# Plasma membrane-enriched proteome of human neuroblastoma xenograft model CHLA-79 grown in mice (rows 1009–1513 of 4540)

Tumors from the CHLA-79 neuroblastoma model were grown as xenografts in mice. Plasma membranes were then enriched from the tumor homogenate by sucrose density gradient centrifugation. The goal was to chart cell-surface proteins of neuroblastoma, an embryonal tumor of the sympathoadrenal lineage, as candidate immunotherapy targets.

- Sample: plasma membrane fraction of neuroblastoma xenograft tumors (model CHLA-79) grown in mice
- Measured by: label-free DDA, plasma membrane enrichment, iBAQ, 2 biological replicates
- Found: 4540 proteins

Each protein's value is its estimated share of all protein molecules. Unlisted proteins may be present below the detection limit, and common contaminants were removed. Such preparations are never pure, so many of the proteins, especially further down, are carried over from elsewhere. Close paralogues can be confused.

| gene | amount (ppm) | detected in |
| --- | --- | --- |
| B3GALNT1 | 140 | 2/2 |
| UBTD2 | 140 | 2/2 |
| COPS8 | 140 | 2/2 |
| RPL28 | 140 | 2/2 |
| SDHB | 140 | 2/2 |
| DDAH2 | 140 | 2/2 |
| VAMP7 | 140 | 2/2 |
| PCYOX1 | 140 | 2/2 |
| DNAJA2 | 140 | 2/2 |
| SLC25A4 | 140 | 2/2 |
| SCAMP5 | 140 | 2/2 |
| TSPAN9 | 140 | 2/2 |
| SORD | 140 | 2/2 |
| XPO5 | 140 | 2/2 |
| RPL27 | 140 | 2/2 |
| GOLM1 | 140 | 2/2 |
| LSM8 | 140 | 2/2 |
| DSTN | 140 | 2/2 |
| TFG | 140 | 2/2 |
| ARCN1 | 140 | 2/2 |
| MFAP4 | 140 | 2/2 |
| ECE1 | 140 | 2/2 |
| VAMP4 | 140 | 2/2 |
| GOLT1B | 140 | 2/2 |
| EXOSC8 | 140 | 1/2 |
| RPS25 | 140 | 2/2 |
| VPS28 | 140 | 2/2 |
| HSD17B4 | 140 | 2/2 |
| CLGN | 140 | 2/2 |
| CAMKV | 140 | 2/2 |
| OGFOD3 | 140 | 2/2 |
| IGSF8 | 140 | 2/2 |
| FKBP9 | 140 | 2/2 |
| CTSC | 130 | 2/2 |
| PSMF1 | 130 | 2/2 |
| GMFB | 130 | 2/2 |
| RARS1 | 130 | 2/2 |
| MT-CO1 | 130 | 1/2 |
| EMD | 130 | 2/2 |
| GLRX3 | 130 | 2/2 |
| COPA | 130 | 2/2 |
| CLTA | 130 | 2/2 |
| CHST14 | 130 | 2/2 |
| PCYOX1L | 130 | 2/2 |
| PPT1 | 130 | 2/2 |
| GLIPR2 | 130 | 2/2 |
| PDAP1 | 130 | 2/2 |
| EIF4H | 130 | 2/2 |
| UFL1 | 130 | 2/2 |
| PAK2 | 130 | 2/2 |
| ARF5 | 130 | 2/2 |
| ST8SIA3 | 130 | 2/2 |
| BTF3 | 130 | 2/2 |
| TUBB6 | 130 | 2/2 |
| COPS7B | 130 | 2/2 |
| GRHPR | 130 | 2/2 |
| RBX1 | 130 | 2/2 |
| MBOAT7 | 130 | 2/2 |
| IST1 | 130 | 2/2 |
| ITM2C | 130 | 2/2 |
| SRPRA | 130 | 2/2 |
| ISLR2 | 130 | 2/2 |
| COPS3 | 130 | 2/2 |
| NDUFA6 | 130 | 2/2 |
| ERH | 130 | 2/2 |
| SSBP1 | 130 | 2/2 |
| ARPC2 | 130 | 2/2 |
| NDUFB6 | 130 | 2/2 |
| APOC1 | 130 | 1/2 |
| SEC16A | 130 | 2/2 |
| STT3B | 130 | 2/2 |
| COLEC11 | 130 | 2/2 |
| DCX | 130 | 2/2 |
| HSBP1 | 130 | 2/2 |
| SDF4 | 130 | 2/2 |
| CLPTM1 | 130 | 2/2 |
| ITGAV | 130 | 2/2 |
| TNFAIP8L2 | 130 | 1/2 |
| SLC22A17 | 130 | 2/2 |
| PALM | 130 | 2/2 |
| ADD1 | 130 | 2/2 |
| PFDN1 | 130 | 2/2 |
| STX5 | 120 | 2/2 |
| ACOT7 | 120 | 2/2 |
| STX8 | 120 | 2/2 |
| ILF3 | 120 | 2/2 |
| STARD3 | 120 | 2/2 |
| SPTBN2 | 120 | 2/2 |
| PPP1R7 | 120 | 2/2 |
| LSM1 | 120 | 2/2 |
| ERGIC3 | 120 | 2/2 |
| MT-CO3 | 120 | 2/2 |
| ZC3HAV1L | 120 | 2/2 |
| FABP4 | 120 | 2/2 |
| SLC30A7 | 120 | 2/2 |
| TUBB4A | 120 | 2/2 |
| CLPTM1L | 120 | 2/2 |
| CNP | 120 | 2/2 |
| ARMC10 | 120 | 2/2 |
| MAT2A | 120 | 2/2 |
| TMX3 | 120 | 2/2 |
| PRMT1 | 120 | 2/2 |
| ENOPH1 | 120 | 2/2 |
| IDH2 | 120 | 2/2 |
| PSMA1 | 120 | 2/2 |
| EPRS1 | 120 | 2/2 |
| EIF2S3 | 120 | 2/2 |
| LAMB1 | 120 | 2/2 |
| RABAC1 | 120 | 2/2 |
| UBAC2 | 120 | 2/2 |
| TRIP13 | 120 | 2/2 |
| LMAN2L | 120 | 2/2 |
| RDH11 | 120 | 2/2 |
| POR | 120 | 2/2 |
| COPE | 120 | 2/2 |
| GOLGB1 | 120 | 2/2 |
| MFF | 120 | 2/2 |
| SYTL4 | 120 | 2/2 |
| GLB1 | 120 | 2/2 |
| FAM234A | 120 | 2/2 |
| APOE | 120 | 2/2 |
| MYO1C | 120 | 2/2 |
| CEND1 | 120 | 2/2 |
| AP1B1 | 120 | 2/2 |
| PEA15 | 120 | 2/2 |
| DDX21 | 120 | 2/2 |
| HADHB | 120 | 2/2 |
| ABCE1 | 120 | 2/2 |
| HSPA13 | 120 | 2/2 |
| SLC35B2 | 120 | 2/2 |
| TMEM184C | 120 | 2/2 |
| GPX7 | 120 | 2/2 |
| PRPS1 | 120 | 2/2 |
| CFC1/CFC1B | 120 | 2/2 |
| KPNA2 | 120 | 2/2 |
| TMEM168 | 120 | 2/2 |
| CNNM3 | 110 | 2/2 |
| THSD7A | 110 | 2/2 |
| TMEM192 | 110 | 2/2 |
| BNIP1 | 110 | 2/2 |
| TMEM11 | 110 | 2/2 |
| ATOX1 | 110 | 2/2 |
| CS | 110 | 2/2 |
| LPCAT1 | 110 | 2/2 |
| RNH1 | 110 | 2/2 |
| ARPC5L | 110 | 2/2 |
| PSMD2 | 110 | 2/2 |
| DEGS1 | 110 | 2/2 |
| PRKDC | 110 | 2/2 |
| LGALS3BP | 110 | 2/2 |
| PTP4A2 | 110 | 2/2 |
| LSS | 110 | 2/2 |
| CSNK2B | 110 | 2/2 |
| CXADR | 110 | 2/2 |
| PODXL2 | 110 | 2/2 |
| C19orf25 | 110 | 2/2 |
| ZDHHC3 | 110 | 2/2 |
| USP14 | 110 | 2/2 |
| PON2 | 110 | 2/2 |
| TSG101 | 110 | 2/2 |
| MCM7 | 110 | 2/2 |
| PSMB1 | 110 | 2/2 |
| PRKCA | 110 | 2/2 |
| RANBP6 | 110 | 2/2 |
| ACP1 | 110 | 2/2 |
| NAE1 | 110 | 2/2 |
| TMX4 | 110 | 2/2 |
| SDF2 | 110 | 2/2 |
| PIGK | 110 | 2/2 |
| BTN2A1 | 110 | 2/2 |
| SLC4A8 | 110 | 2/2 |
| TMOD1 | 110 | 2/2 |
| RAE1 | 110 | 2/2 |
| SLC35A2 | 110 | 2/2 |
| VTI1B | 110 | 2/2 |
| PIGT | 110 | 2/2 |
| SNAPIN | 110 | 2/2 |
| IARS1 | 110 | 2/2 |
| ATP11C | 110 | 2/2 |
| SEC61A1 | 110 | 2/2 |
| DUT | 110 | 2/2 |
| SLC12A2 | 110 | 2/2 |
| LMBRD1 | 110 | 2/2 |
| ADPGK | 110 | 2/2 |
| ITM2B | 110 | 2/2 |
| RAB22A | 110 | 2/2 |
| PPM1G | 110 | 2/2 |
| MAN1A2 | 110 | 2/2 |
| C6orf120 | 110 | 2/2 |
| PSPC1 | 110 | 2/2 |
| APLP1 | 110 | 2/2 |
| DPYSL3 | 110 | 2/2 |
| DNAJB1 | 110 | 2/2 |
| HCCS | 110 | 2/2 |
| CAPZB | 110 | 2/2 |
| DLG1 | 110 | 2/2 |
| GOLIM4 | 110 | 2/2 |
| PDCD5 | 110 | 2/2 |
| EIF3L | 110 | 2/2 |
| ELOC | 100 | 2/2 |
| TOR1AIP1 | 100 | 2/2 |
| PDGFRB | 100 | 2/2 |
| ATL1 | 100 | 2/2 |
| UBA3 | 100 | 2/2 |
| EIF3C/EIF3CL | 100 | 2/2 |
| PIGX | 100 | 2/2 |
| DLK1 | 100 | 2/2 |
| UBXN1 | 100 | 2/2 |
| PIGS | 100 | 2/2 |
| SDF2L1 | 100 | 2/2 |
| RDH14 | 100 | 2/2 |
| CDH13 | 100 | 2/2 |
| HIGD1A | 100 | 2/2 |
| SEPTIN11 | 100 | 2/2 |
| GPAT4 | 100 | 2/2 |
| ASIC1 | 100 | 2/2 |
| RAP2A | 100 | 2/2 |
| VPS37B | 100 | 2/2 |
| MCM4 | 100 | 2/2 |
| MINPP1 | 100 | 2/2 |
| UBE2V1 | 100 | 2/2 |
| XPR1 | 100 | 2/2 |
| TIMP1 | 100 | 2/2 |
| ACAT2 | 100 | 2/2 |
| SLC30A1 | 100 | 2/2 |
| PSMC3 | 100 | 2/2 |
| CHMP6 | 100 | 2/2 |
| RUSF1 | 100 | 2/2 |
| COPG1 | 100 | 2/2 |
| AIMP1 | 100 | 2/2 |
| STX10 | 100 | 2/2 |
| CNPY4 | 100 | 2/2 |
| SELENOI | 100 | 1/2 |
| SAE1 | 100 | 2/2 |
| GLT8D1 | 100 | 2/2 |
| TOR1A | 100 | 2/2 |
| CUX1 | 100 | 2/2 |
| NAPB | 100 | 2/2 |
| CAVIN1 | 100 | 2/2 |
| COPS5 | 100 | 2/2 |
| LRRC47 | 100 | 2/2 |
| COPB2 | 99 | 2/2 |
| PSMD12 | 99 | 2/2 |
| TPP2 | 99 | 2/2 |
| TMEM50B | 99 | 2/2 |
| DDX39A | 99 | 2/2 |
| ITPA | 99 | 2/2 |
| ARMCX3 | 99 | 2/2 |
| CARHSP1 | 98 | 2/2 |
| ORAI2 | 98 | 2/2 |
| PTPRF | 98 | 2/2 |
| MMP2 | 98 | 2/2 |
| CCDC134 | 98 | 2/2 |
| PYGB | 98 | 2/2 |
| ARF6 | 98 | 2/2 |
| TXNL1 | 97 | 2/2 |
| PDCD6IP | 97 | 2/2 |
| NIPA1 | 97 | 2/2 |
| ACTL6A | 97 | 2/2 |
| TOR1B | 97 | 2/2 |
| ANK1 | 97 | 2/2 |
| FAM162A | 96 | 2/2 |
| PTPRN | 96 | 2/2 |
| RPS21 | 96 | 2/2 |
| SLC35A4 | 96 | 2/2 |
| GCN1 | 96 | 2/2 |
| THEM6 | 96 | 2/2 |
| SRSF3 | 95 | 2/2 |
| CHCHD6 | 95 | 2/2 |
| ZW10 | 95 | 2/2 |
| DDX1 | 95 | 2/2 |
| ALG3 | 95 | 2/2 |
| TRAP1 | 95 | 2/2 |
| EPB41 | 95 | 2/2 |
| FAM118A | 94 | 1/2 |
| IPO4 | 94 | 2/2 |
| GRID1 | 94 | 2/2 |
| HBD | 94 | 1/2 |
| DHRS1 | 94 | 2/2 |
| SLC30A6 | 94 | 2/2 |
| TMPO | 93 | 2/2 |
| CTSB | 93 | 2/2 |
| PFDN6 | 93 | 2/2 |
| PSENEN | 93 | 2/2 |
| USO1 | 92 | 2/2 |
| TMEM50A | 92 | 2/2 |
| TWF1 | 91 | 2/2 |
| NDUFB8 | 91 | 2/2 |
| CAMK2G | 91 | 2/2 |
| CYB5R1 | 91 | 2/2 |
| DUSP3 | 91 | 2/2 |
| TMTC3 | 91 | 2/2 |
| CDO1 | 91 | 2/2 |
| POFUT1 | 90 | 2/2 |
| SNF8 | 90 | 2/2 |
| CYP20A1 | 90 | 2/2 |
| AIMP2 | 90 | 2/2 |
| AP2M1 | 89 | 2/2 |
| FHL1 | 89 | 2/2 |
| SLC27A4 | 89 | 2/2 |
| MOB1A/MOB1B | 89 | 2/2 |
| HNRNPA3 | 89 | 2/2 |
| PTP4A1 | 89 | 2/2 |
| DLD | 89 | 2/2 |
| EZR | 89 | 2/2 |
| DYNC1LI2 | 89 | 2/2 |
| YIPF6 | 89 | 2/2 |
| CANT1 | 89 | 2/2 |
| SH3GL1 | 89 | 2/2 |
| TMEM230 | 88 | 2/2 |
| GPD2 | 88 | 2/2 |
| GBA1 | 88 | 2/2 |
| SCRIB | 87 | 2/2 |
| ELOVL1 | 87 | 2/2 |
| COLGALT1 | 87 | 2/2 |
| EXTL2 | 87 | 2/2 |
| SUGT1 | 87 | 2/2 |
| LARS1 | 87 | 2/2 |
| ADSS2 | 87 | 2/2 |
| MCTS1 | 87 | 2/2 |
| TMED1 | 87 | 2/2 |
| CNTNAP1 | 87 | 2/2 |
| NDUFAB1 | 87 | 2/2 |
| CCAR2 | 86 | 2/2 |
| ARPC3 | 86 | 2/2 |
| WDR77 | 86 | 2/2 |
| EMC4 | 86 | 2/2 |
| ABI2 | 86 | 2/2 |
| ORMDL3 | 85 | 2/2 |
| FARSB | 85 | 2/2 |
| KHDRBS1 | 85 | 2/2 |
| GLMP | 85 | 2/2 |
| EIF3B | 85 | 2/2 |
| GSTK1 | 84 | 2/2 |
| INA | 84 | 2/2 |
| TARDBP | 84 | 2/2 |
| POGLUT2 | 84 | 2/2 |
| TUBA4A | 84 | 2/2 |
| PSMB2 | 84 | 2/2 |
| DCTN1 | 84 | 2/2 |
| ANP32B | 84 | 2/2 |
| ABCD3 | 83 | 2/2 |
| ADSL | 83 | 2/2 |
| B2M | 83 | 2/2 |
| WDR1 | 83 | 2/2 |
| MYO1B | 83 | 2/2 |
| CERK | 83 | 2/2 |
| TSPAN13 | 83 | 2/2 |
| KIAA1549 | 83 | 2/2 |
| HK1 | 82 | 2/2 |
| CLDND1 | 82 | 2/2 |
| EIF2B1 | 82 | 2/2 |
| HS6ST2 | 82 | 2/2 |
| SRI | 82 | 2/2 |
| RPS18 | 81 | 2/2 |
| PODXL | 81 | 2/2 |
| RPL26 | 81 | 2/2 |
| RFC3 | 81 | 2/2 |
| GPI | 81 | 2/2 |
| TMEM167A | 80 | 1/2 |
| VPS25 | 80 | 2/2 |
| GOLPH3 | 80 | 2/2 |
| ARPC5 | 80 | 2/2 |
| MT-ND4 | 80 | 2/2 |
| VMA12 | 80 | 2/2 |
| GLOD4 | 80 | 2/2 |
| MAGOH | 80 | 2/2 |
| GHDC | 80 | 2/2 |
| ARPC1A | 80 | 2/2 |
| XKR7 | 79 | 2/2 |
| EFNB3 | 79 | 2/2 |
| GNS | 79 | 2/2 |
| RPE | 79 | 2/2 |
| UMPS | 79 | 2/2 |
| TMEM106B | 79 | 2/2 |
| HSPBP1 | 79 | 2/2 |
| CDK5RAP3 | 79 | 2/2 |
| AP1G1 | 79 | 2/2 |
| POMK | 78 | 2/2 |
| SQSTM1 | 78 | 2/2 |
| PSEN2 | 78 | 2/2 |
| IQGAP1 | 78 | 2/2 |
| RSL1D1 | 78 | 2/2 |
| TXNDC17 | 78 | 2/2 |
| HSPE1 | 78 | 2/2 |
| NDFIP1 | 78 | 2/2 |
| NPLOC4 | 78 | 2/2 |
| RNF126 | 78 | 2/2 |
| NDRG4 | 77 | 2/2 |
| COPG2 | 77 | 2/2 |
| GSTO1 | 77 | 2/2 |
| LBR | 77 | 2/2 |
| FAHD1 | 77 | 2/2 |
| HNRNPA0 | 77 | 2/2 |
| RSPRY1 | 77 | 2/2 |
| NDUFS7 | 77 | 2/2 |
| CLCN3 | 77 | 2/2 |
| NRBP1 | 76 | 2/2 |
| CPXM1 | 76 | 2/2 |
| PPIC | 76 | 2/2 |
| ADGRG1 | 76 | 2/2 |
| PVR | 76 | 2/2 |
| MRPL41 | 76 | 2/2 |
| ALG11 | 76 | 2/2 |
| GPX4 | 76 | 2/2 |
| NUMA1 | 76 | 2/2 |
| ANK2 | 76 | 2/2 |
| LRPPRC | 75 | 2/2 |
| SCD | 75 | 2/2 |
| ELOVL5 | 75 | 2/2 |
| MAN1B1 | 75 | 2/2 |
| RAB8B | 75 | 2/2 |
| CNDP2 | 75 | 2/2 |
| IGSF3 | 75 | 2/2 |
| POLR2H | 75 | 2/2 |
| PITPNB | 75 | 2/2 |
| PGAP1 | 75 | 2/2 |
| STEAP3 | 75 | 2/2 |
| RECQL | 75 | 2/2 |
| TMEM119 | 74 | 2/2 |
| PLOD1 | 74 | 2/2 |
| ATAD3A | 74 | 2/2 |
| SKIC8 | 74 | 2/2 |
| FADS1 | 74 | 2/2 |
| APOO | 74 | 2/2 |
| DNAJC11 | 74 | 2/2 |
| CACNG4 | 74 | 2/2 |
| RAB8A | 74 | 2/2 |
| TIMM17B | 74 | 2/2 |
| MOB4 | 74 | 2/2 |
| GET4 | 74 | 2/2 |
| PABPC1 | 73 | 2/2 |
| TALDO1 | 73 | 2/2 |
| XXYLT1 | 73 | 2/2 |
| PCBD1 | 73 | 2/2 |
| TMEM41B | 73 | 2/2 |
| PSMD6 | 73 | 2/2 |
| SERBP1 | 73 | 2/2 |
| SPTLC2 | 73 | 2/2 |
| TMEM87A | 73 | 2/2 |
| DHX9 | 72 | 2/2 |
| RRM2 | 72 | 2/2 |
| CIRBP | 72 | 2/2 |
| NDUFC2/NDUFC2-KCTD14 | 72 | 2/2 |
| STRAP | 72 | 2/2 |
| AKR1A1 | 72 | 2/2 |
| MIA3 | 72 | 2/2 |
| CUL3 | 72 | 2/2 |
| PDCD4 | 72 | 2/2 |
| PSMB5 | 72 | 2/2 |
| TRAPPC1 | 72 | 2/2 |
| CCDC51 | 72 | 2/2 |
| SLC7A1 | 72 | 2/2 |
| LRRC8D | 72 | 2/2 |
| NECTIN2 | 72 | 2/2 |
| LMBRD2 | 71 | 2/2 |
| UBE2K | 71 | 2/2 |
| RPA3 | 71 | 2/2 |
| TOR1AIP2 | 71 | 2/2 |
| SEC23A | 71 | 2/2 |
| RPL35A | 71 | 2/2 |
| MRPL4 | 71 | 2/2 |
| SNRPD1 | 71 | 2/2 |
| PPP2R5E | 71 | 2/2 |
| PDCD6 | 71 | 2/2 |
| SLC8A2 | 71 | 2/2 |
| HNRNPM | 70 | 2/2 |
| TMEM179B | 70 | 2/2 |
| MYCBP | 70 | 2/2 |
| ADCY6 | 70 | 2/2 |
| AP1M1 | 70 | 2/2 |
| VMA22 | 70 | 2/2 |
| SH3GLB1 | 70 | 2/2 |
| GPR107 | 70 | 2/2 |
| PPP3CA | 70 | 2/2 |
| VPS29 | 70 | 2/2 |
| ALG8 | 69 | 2/2 |
| NDUFA7 | 69 | 2/2 |
| DDX3X | 69 | 2/2 |
| MSMO1 | 69 | 2/2 |
| STAT1 | 69 | 2/2 |
| RAB6B | 69 | 2/2 |
| CRTAP | 69 | 2/2 |
| ATP8A1 | 69 | 2/2 |
| PPP1R14B | 69 | 2/2 |
| DNM2 | 69 | 2/2 |
| RFC4 | 69 | 2/2 |
| NDUFA4 | 68 | 2/2 |
| RCE1 | 68 | 2/2 |
| TMED3 | 68 | 2/2 |
| LGALS3 | 68 | 2/2 |
| FAM174A | 68 | 2/2 |
| RTN3 | 68 | 2/2 |
| SLC4A7 | 68 | 2/2 |
| PIP4P2 | 67 | 2/2 |
| MRPL49 | 67 | 2/2 |
| CAMK2D | 67 | 2/2 |
| DARS1 | 67 | 2/2 |
| UBTF | 67 | 2/2 |
| H1-0 | 67 | 2/2 |
| SRP72 | 67 | 2/2 |
| MCM3 | 67 | 2/2 |
| DIAPH1 | 67 | 2/2 |
| KARS1 | 67 | 2/2 |
| ATP2B4 | 67 | 2/2 |